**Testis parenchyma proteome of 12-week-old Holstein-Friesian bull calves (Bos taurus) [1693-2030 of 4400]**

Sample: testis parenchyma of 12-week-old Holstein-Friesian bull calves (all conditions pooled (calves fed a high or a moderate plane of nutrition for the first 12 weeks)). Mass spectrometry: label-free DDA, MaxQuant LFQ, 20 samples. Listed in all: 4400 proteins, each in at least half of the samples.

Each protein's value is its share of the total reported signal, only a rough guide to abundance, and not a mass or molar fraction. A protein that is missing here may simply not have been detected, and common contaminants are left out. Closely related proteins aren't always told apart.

Gene name	Protein	Amount (ppm)	Found in
OLFML3	Olfactomedin-like protein 3	60	20/20
LOC100848815	Uncharacterized protein	60	18/20
CUL3	Uncharacterized protein	60	20/20
IDH3B	Isocitrate dehydrogenase [NAD] subunit beta, mitochondrial	60	20/20
EXOC8	Exocyst complex component 8	60	20/20
CTNNA2	CTNNA2 protein	60	20/20
OLFML1	Uncharacterized protein	60	20/20
FAM98B	Uncharacterized protein	60	20/20
CTBP1	Uncharacterized protein	60	20/20
MMUT	Methylmalonyl-CoA mutase, mitochondrial	60	20/20
HDDC2	5'-deoxynucleotidase HDDC2	60	20/20
MRPL54	Large ribosomal subunit protein mL54	60	20/20
CPSF6	Cleavage and polyadenylation specificity factor subunit 6	60	20/20
HDHD2	Haloacid dehalogenase-like hydrolase domain-containing protein 2	60	20/20
AGFG1	Arf-GAP domain and FG repeat-containing protein 1	60	20/20
PEX5	Peroxisomal targeting signal 1 receptor	60	20/20
HDAC1	Histone deacetylase 1	60	20/20
DNAJC10	DnaJ homolog subfamily C member 10	59	20/20
SSRP1	FACT complex subunit SSRP1	59	20/20
TFRC	Uncharacterized protein	59	20/20
PRPF40A	Uncharacterized protein	59	20/20
PLIN4	Uncharacterized protein	59	20/20
NME3	Nucleoside diphosphate kinase	59	20/20
ILK	Scaffold protein ILK	59	20/20
RBM25	Uncharacterized protein	59	20/20
CETN2	Centrin-2	59	20/20
MRRF	Ribosome-recycling factor, mitochondrial	59	20/20
GNG2	Guanine nucleotide-binding protein G(I)/G(S)/G(O) subunit gamma-2	59	20/20
AP2M1	AP-2 complex subunit mu	59	20/20
TOM1	Target of myb1	59	20/20
PDHX	Pyruvate dehydrogenase protein X component	59	20/20
FN3KRP	Fructosamine 3 kinase related protein	59	20/20
CCDC186	Uncharacterized protein	59	20/20
NGFR	NGFR protein	59	20/20
PAIP2	Polyadenylate-binding protein-interacting protein 2	59	17/20
CAPG	Macrophage-capping protein	58	20/20
EMILIN3	Uncharacterized protein	58	20/20
PRORSD1	Prolyl-tRNA synthetase associated domain-containing protein 1	58	17/20
COLEC12	Collectin-12	58	20/20
SUMF2	Inactive C-alpha-formylglycine-generating enzyme 2	58	20/20
PLCG2	Phosphoinositide phospholipase C	58	20/20
HDGFRP2	Hepatoma-derived growth factor-related protein 2	58	20/20
NEK9	Uncharacterized protein	58	20/20
RWDD1	RWD domain containing 1	58	20/20
TIMM9	Mitochondrial import inner membrane translocase subunit Tim9	58	20/20
CCDC12	Coiled-coil domain containing 12	57	20/20
KIAA1217	Uncharacterized protein	57	20/20
ATP6V1E1	V-type proton ATPase subunit E 1	57	20/20
BAIAP2	BAR/IMD domain-containing adapter protein 2	57	20/20
UBA7	UBA7 protein	57	20/20
UBE2O	Uncharacterized protein	57	20/20
PTPN6	Tyrosine-protein phosphatase non-receptor type	57	20/20
COX7A1	Cytochrome c oxidase subunit 7A1, mitochondrial	57	19/20
MYEF2	MYEF2 protein	57	20/20
ANXA3	Annexin A3	57	20/20
SSBP1	Single-stranded DNA-binding protein, mitochondrial	57	20/20
GSTM2	Uncharacterized protein	57	12/20
DPP7	Uncharacterized protein	57	20/20
APOO	MICOS complex subunit MIC26	57	20/20
NDUFB4	NADH dehydrogenase [ubiquinone] 1 beta subcomplex subunit 4	57	20/20
PPP1CB	Serine/threonine-protein phosphatase PP1-beta catalytic subunit	57	20/20
CHMP5	Uncharacterized protein	57	20/20
SUGP2	Uncharacterized protein	57	20/20
AIMP2	Aminoacyl tRNA synthase complex-interacting multifunctional protein 2	57	20/20
JPT1	Jupiter microtubule associated homolog 1	57	20/20
NUFIP2	Uncharacterized protein	57	20/20
ABHD14B	Putative protein-lysine deacylase ABHD14B	57	20/20
UBAP2	Uncharacterized protein	57	20/20
ARPC1B	Actin-related protein 2/3 complex subunit 1B	57	20/20
PICALM	Uncharacterized protein	57	20/20
CD151	CD151 antigen	56	20/20
IARS	IARS protein	56	20/20
WASF2	Actin-binding protein WASF2	56	19/20
SYAP1	Synapse associated protein 1, SAP47 homolog (Drosophila)	56	20/20
NHLRC2	NHL repeat-containing protein 2	56	20/20
WDR77	Methylosome protein WDR77	56	20/20
NTAQ1	Protein N-terminal glutamine amidohydrolase	56	20/20
PTPN1	Tyrosine-protein phosphatase non-receptor type	56	20/20
PSMB6	Proteasome subunit beta type-6	56	19/20
RAD21	Double-strand-break repair protein rad21 homolog	56	20/20
NUP98	Uncharacterized protein	56	20/20
F1MMZ9	Uncharacterized protein	56	20/20
GGCT	Gamma-glutamylcyclotransferase	56	20/20
VARS	Valine--tRNA ligase	56	20/20
SURF6	Surfeit locus protein 6	56	20/20
TERF2IP	Telomeric repeat-binding factor 2-interacting protein 1	56	20/20
NCOA7	Oxidation resistance protein 1	56	20/20
ATP6V1H	V-type proton ATPase subunit H	56	20/20
PPM1B	Protein phosphatase 1B	56	20/20
RCC2	RCC2 protein	56	20/20
FNBP1	Uncharacterized protein	56	20/20
PDLIM4	PDZ and LIM domain protein 4	56	20/20
BUB3	Mitotic checkpoint protein BUB3	56	20/20
CENPV	Uncharacterized protein	56	18/20
AP3D1	AP-3 complex subunit delta-1	55	20/20
PODXL	Uncharacterized protein	55	18/20
XDH	Xanthine dehydrogenase/oxidase	55	20/20
ERBIN	Uncharacterized protein	55	20/20
ABHD11	sn-1-specific diacylglycerol lipase ABHD11	55	20/20
CDK5RAP3	Uncharacterized protein	55	20/20
HSBP1	Heat shock factor-binding protein 1	55	20/20
PLEKHO2	Pleckstrin homology domain-containing family O member 2	55	20/20
UBXN1	UBX domain-containing protein 1	55	20/20
VDAC3	Non-selective voltage-gated ion channel VDAC3	55	20/20
VAMP5	Vesicle-associated membrane protein 5	55	19/20
TMEM263	Transmembrane protein 263	55	20/20
P52898	Dihydrodiol dehydrogenase 3	55	20/20
GIMAP7	GTPase, IMAP family member 7	55	20/20
PIGS	GPI-anchor transamidase component PIGS	55	20/20
BRD4	Uncharacterized protein	55	20/20
NOP16	Nucleolar protein 16	55	20/20
APEH	Acylamino-acid-releasing enzyme	55	20/20
MRI1	Methylthioribose-1-phosphate isomerase	55	20/20
GCN1	Uncharacterized protein	54	20/20
ISG15	Ubiquitin-like protein ISG15	54	20/20
C11orf84	Spindlin interactor and repressor of chromatin binding	54	20/20
GNG5	Guanine nucleotide-binding protein G(I)/G(S)/G(O) subunit gamma-5	54	12/20
FILIP1L	Uncharacterized protein	54	20/20
NDRG1	Protein NDRG1	54	20/20
XRCC5	Uncharacterized protein	54	20/20
CORO7	Coronin-7	54	20/20
CLASP1	Uncharacterized protein	54	20/20
RHOG	Ras homolog gene family, member G (Rho G)	54	20/20
SPR	Sepiapterin reductase	54	20/20
RPS15	Small ribosomal subunit protein uS19	54	20/20
SCAMP1	Secretory carrier-associated membrane protein	54	20/20
FSTL1	Follistatin-related protein 1	54	20/20
NDUFV1	NADH dehydrogenase [ubiquinone] flavoprotein 1, mitochondrial	54	20/20
SH3KBP1	Uncharacterized protein	54	20/20
TOMM5	Mitochondrial import receptor subunit TOM5 homolog	54	20/20
FKBP15	Peptidylprolyl isomerase	54	20/20
FAM120A	Constitutive coactivator of PPAR-gamma-like protein 1	54	20/20
SPIN1	Uncharacterized protein	53	20/20
ARFGAP2	ADP-ribosylation factor GTPase-activating protein 2	53	20/20
LARP7	Uncharacterized protein	53	20/20
SMARCA5	Uncharacterized protein	53	20/20
SPARCL1	SPARC-like 1 (Hevin)	53	20/20
CAMK2D	Calcium/calmodulin-dependent protein kinase type II subunit delta	53	19/20
UBFD1	Uncharacterized protein	53	20/20
YTHDF3	Uncharacterized protein	53	20/20
CYP20A1	Cytochrome P450 20A1	53	20/20
NDUFB9	NADH dehydrogenase [ubiquinone] 1 beta subcomplex subunit 9	53	20/20
FECH	Ferrochelatase, mitochondrial	53	20/20
GPD2	Glycerol-3-phosphate dehydrogenase, mitochondrial	53	20/20
HSD3B	3 beta-hydroxysteroid dehydrogenase/Delta 5-->4-isomerase	53	20/20
ACSL6	Acyl-CoA synthetase long-chain family member 6	53	20/20
IAH1	Isoamyl acetate-hydrolyzing esterase 1 homolog	53	20/20
ACP1	Low molecular weight phosphotyrosine protein phosphatase	53	20/20
ICAM1	Intercellular adhesion molecule 1	53	20/20
NUP214	Uncharacterized protein	53	20/20
DENND4C	Uncharacterized protein	53	20/20
RPL35A	Large ribosomal subunit protein eL33	53	20/20
ARMC10	Uncharacterized protein	53	20/20
GOLIM4	Uncharacterized protein	53	20/20
STRN3	Striatin-3	53	20/20
LEPREL1	LEPREL1 protein	52	20/20
H2AFY2	Core histone macro-H2A	52	20/20
ARHGAP17	Uncharacterized protein	52	20/20
NCLN	Nicalin	52	20/20
TIMM10	Mitochondrial import inner membrane translocase subunit Tim10	52	20/20
SEC63	Uncharacterized protein	52	20/20
SNTB1	Uncharacterized protein	52	20/20
DHX15	DHX15 protein	52	20/20
NR3C1	Uncharacterized protein	52	20/20
CTTNBP2NL	Uncharacterized protein	52	20/20
FIS1	Mitochondrial fission 1 protein	52	20/20
NAMPT	Uncharacterized protein	52	20/20
PABPC1	Polyadenylate-binding protein 1	52	20/20
CUL7	Uncharacterized protein	52	20/20
COPS7B	COP9 signalosome complex subunit 7b	52	19/20
ITGAL	Integrin alpha-L	52	20/20
TES	Testin	52	20/20
SLC16A1	Monocarboxylate transporter 1	52	20/20
TRAP1	Heat shock protein 75 kDa, mitochondrial	51	20/20
SNRPB/SNRPN	Small nuclear ribonucleoprotein-associated protein B'	51	19/20
ATP6AP1	V-type proton ATPase subunit S1	51	20/20
DNM1L	Dynamin-1-like protein	51	20/20
SRRM1	Uncharacterized protein	51	20/20
GOPC	Uncharacterized protein	51	20/20
LMO7	LMO7 protein	51	20/20
EIF2AK2	Eukaryotic translation initiation factor 2-alpha kinase 2	51	20/20
ADPGK	ADP-dependent glucokinase	51	20/20
MIEN1	Migration and invasion enhancer 1	51	19/20
DBT	Lipoamide acyltransferase component of branched-chain alpha-keto acid dehydrogenase complex, mitochondrial	51	20/20
LSM4	U6 snRNA-associated Sm-like protein LSm4	51	20/20
ABCB6	ABCB6 protein	51	20/20
MCRIP1	Mapk-regulated corepressor-interacting protein 1	51	20/20
TGOLN2	TGOLN2 protein	51	20/20
MAT2A	S-adenosylmethionine synthase	51	20/20
SCRN1	Secernin-1	51	20/20
DDX5	Uncharacterized protein	50	20/20
DHCR24	DHCR24 protein	50	20/20
PSMB10	Proteasome subunit beta type-10	50	20/20
STK24	Uncharacterized protein	50	20/20
TECR	Very-long-chain enoyl-CoA reductase	50	20/20
RALA	V-ral simian leukemia viral oncogene homolog A (Ras related)	50	20/20
SCAMP3	Secretory carrier-associated membrane protein 3	50	20/20
MSRB3	Uncharacterized protein	50	20/20
GPSM1	Uncharacterized protein	50	20/20
PCCB	Propionyl-CoA carboxylase beta chain, mitochondrial	50	20/20
SNRPB2	Uncharacterized protein	50	20/20
CACNA2D1	Uncharacterized protein	50	20/20
BOLA	Ig-like domain-containing protein	50	17/20
LOC617696	Complement component 4A	50	20/20
GPHN	Uncharacterized protein	50	20/20
TSTD1	Uncharacterized protein	49	20/20
GUSB	Beta-glucuronidase	49	20/20
SH3GL3	Uncharacterized protein	49	20/20
SHMT2	Serine hydroxymethyltransferase, mitochondrial	49	20/20
AHCTF1	Uncharacterized protein	49	20/20
TBC1D4	Uncharacterized protein	49	20/20
PURB	Uncharacterized protein	49	17/20
CCS	Uncharacterized protein	49	20/20
MRPS23	Small ribosomal subunit protein mS23	49	20/20
BLMH	Uncharacterized protein	49	20/20
GAA	Lysosomal alpha-glucosidase	49	20/20
MAP1S	Microtubule-associated protein 1S	49	20/20
HMGCS1	Hydroxymethylglutaryl-CoA synthase	49	19/20
ENAH	Uncharacterized protein	49	20/20
COG4	Conserved oligomeric Golgi complex subunit 4	49	15/20
DST	Uncharacterized protein	49	20/20
SNRPC	U1 small nuclear ribonucleoprotein C	49	18/20
CD44	CD44 antigen	49	20/20
FABP5	Fatty acid-binding protein 5	49	20/20
AARSD1	Alanyl-tRNA editing protein Aarsd1	49	20/20
PPP5C	Serine/threonine-protein phosphatase	49	20/20
LSM14A	Protein LSM14 homolog A	48	20/20
ATP6V1F	V-type proton ATPase subunit F	48	19/20
LAMA2	Uncharacterized protein	48	20/20
THY1	Thy-1 cell surface antigen	48	20/20
OSGEP	tRNA N6-adenosine threonylcarbamoyltransferase	48	20/20
DYNLL2	Dynein light chain 2, cytoplasmic	48	20/20
SSSCA1	Uncharacterized protein	48	20/20
MAP1LC3B	Microtubule-associated protein 1 light chain 3 beta	48	20/20
C22H3ORF10	C22H3ORF10 protein	48	20/20
OCRL	Uncharacterized protein	48	20/20
BOLA2B	Uncharacterized protein	48	20/20
WDR44	WD repeat-containing protein 44	48	20/20
PHLDB1	Uncharacterized protein	48	20/20
CTSC	Dipeptidyl peptidase 1	48	20/20
SLC25A20	Solute carrier family 25 (Carnitine/acylcarnitine translocase), member 20	48	20/20
XRCC4	X-ray repair complementing defective repair in Chinese hamster cells 4	48	20/20
RPS15A	Small ribosomal subunit protein uS8	48	20/20
GNG12	Guanine nucleotide-binding protein G(I)/G(S)/G(O) subunit gamma-12	47	20/20
UCHL5	Ubiquitin carboxyl-terminal hydrolase isozyme L5	47	20/20
DFFA	DNAation factor, 45kDa, alpha polypeptide	47	20/20
APOE	Apolipoprotein E	47	20/20
SUPT5H	Transcription elongation factor SPT5	47	20/20
GDA	Uncharacterized protein	47	20/20
PALM	Uncharacterized protein	47	20/20
RAB18	Ras-related protein Rab-18	47	20/20
RBM39	Uncharacterized protein	47	20/20
ABLIM1	Uncharacterized protein	47	20/20
SQRDL	Sulfide:quinone oxidoreductase, mitochondrial	47	20/20
COL21A1	Collagen alpha-1(XXI) chain	47	20/20
RPL32	Large ribosomal subunit protein eL32	47	20/20
LAMTOR1	Ragulator complex protein LAMTOR1	47	20/20
Q2KIT0	Protein HP-20 homolog	47	20/20
AFDN	Uncharacterized protein	47	20/20
CAPN1	Calpain-1 catalytic subunit	47	20/20
DDX19A	ATP-dependent RNA helicase DDX19A	47	20/20
MX1	Interferon-induced GTP-binding protein Mx1	47	20/20
HMCN1	Uncharacterized protein	47	11/20
PSMB2	Proteasome subunit beta type-2	47	20/20
SCRIB	Uncharacterized protein	47	20/20
UBR7	UBR7 protein	47	20/20
SH3GLB1	Endophilin-B1	46	20/20
GGT1	Uncharacterized protein	46	20/20
NELFE	Negative elongation factor E	46	20/20
ALAD	Delta-aminolevulinic acid dehydratase	46	20/20
SLC44A2	Choline transporter-like protein 2	46	20/20
SWAP70	Switch-associated protein 70	46	20/20
FAM50A	Uncharacterized protein	46	20/20
SPINT2	Serine peptidase inhibitor, Kunitz type, 2	46	20/20
SYNPO2	SYNPO2 protein	46	20/20
AZGP1	Zinc-alpha-2-glycoprotein	46	20/20
RPL18A	Large ribosomal subunit protein eL20	46	20/20
STAM2	Uncharacterized protein	46	20/20
GPS1	Uncharacterized protein	46	20/20
MAVS	Uncharacterized protein	46	20/20
GMPPB	Mannose-1-phosphate guanylyltransferase catalytic subunit beta	46	20/20
SLC39A10	Uncharacterized protein	46	20/20
TOMM34	Uncharacterized protein	46	20/20
DSTN	Destrin	46	20/20
SAMHD1	Deoxynucleoside triphosphate triphosphohydrolase SAMHD1	46	20/20
PTPN11	Tyrosine-protein phosphatase non-receptor type	46	20/20
SELENOM	Uncharacterized protein	46	20/20
IFIT5	Interferon-induced protein with tetratricopeptide repeats 5	45	20/20
SPON1	Spondin-1	45	20/20
FAM96B	Cytosolic iron-sulfur assembly component 2B	45	20/20
HAGH	Hydroxyacylglutathione hydrolase, mitochondrial	45	20/20
HDHD1A	Haloacid dehalogenase-like hydrolase domain containing 1A	45	20/20
Q2HJH3	Ester hydrolase C11orf54 homolog	45	20/20
SRP54	Signal recognition particle subunit SRP54	45	20/20
STRN	Uncharacterized protein	45	20/20
PLXNB2	Uncharacterized protein	45	20/20
PTPN12	Uncharacterized protein	45	20/20
EXOC4	EXOC4 protein	45	20/20
RHEB	GTP-binding protein Rheb	45	20/20
MCM3	DNA replication licensing factor MCM3	45	20/20
PEPD	Uncharacterized protein	45	20/20
PTPRG	Uncharacterized protein	45	20/20
RAB3GAP2	Uncharacterized protein	45	20/20
PITPNA	Phosphatidylinositol transfer protein alpha isoform	45	20/20
BBX	Uncharacterized protein	45	20/20
SMNDC1	Survival of motor neuron-related-splicing factor 30	45	20/20
ATP1B3	Sodium/potassium-transporting ATPase subunit beta-3	45	20/20
SRPRA	Signal recognition particle receptor subunit alpha	45	20/20
CNOT1	Uncharacterized protein	44	20/20
TSN	Translin	44	19/20
NADK2	NAD kinase 2, mitochondrial	44	20/20
CRKL	Uncharacterized protein	44	20/20
ABCE1	ABCE1 protein	44	18/20
TPRKB	Uncharacterized protein	44	20/20
CRELD1	Protein disulfide isomerase CRELD1	44	20/20
ABI1	Abl-interactor 1	44	20/20
SCAF11	Uncharacterized protein	44	20/20
MFGE8	Lactadherin	44	20/20
SLC38A10	Uncharacterized protein	44	20/20
PSMD8	26S proteasome non-ATPase regulatory subunit 8	44	20/20
PSMD10	Proteasome (Prosome, macropain) 26S subunit, non-ATPase, 10	44	20/20
NAE1	NEDD8-activating enzyme E1 regulatory subunit	44	20/20
EIF3D	Eukaryotic translation initiation factor 3 subunit D	44	20/20
APRT	Adenine phosphoribosyltransferase	44	19/20
MPHOSPH10	U3 small nucleolar ribonucleoprotein protein MPP10	44	20/20
SEC62	Uncharacterized protein	44	20/20
NFU1	NFU1 iron-sulfur cluster scaffold homolog (S. cerevisiae)	44	20/20
UBE2G1	UBE2G1 protein	44	20/20
G3MWS9	Uncharacterized protein	44	20/20
NFS1	NFS1 protein	44	20/20
SH3BP1	Uncharacterized protein	44	20/20
RAB3GAP1	RAB3GAP1 protein	43	20/20
NSUN2	Uncharacterized protein	43	20/20
NAGA	Alpha-N-acetylgalactosaminidase	43	20/20
GAR1	H/ACA ribonucleoprotein complex subunit	43	17/20
CNOT3	Uncharacterized protein	43	20/20
EFNB1	Ephrin-B1	43	20/20
PGM5	PGM5 protein	43	20/20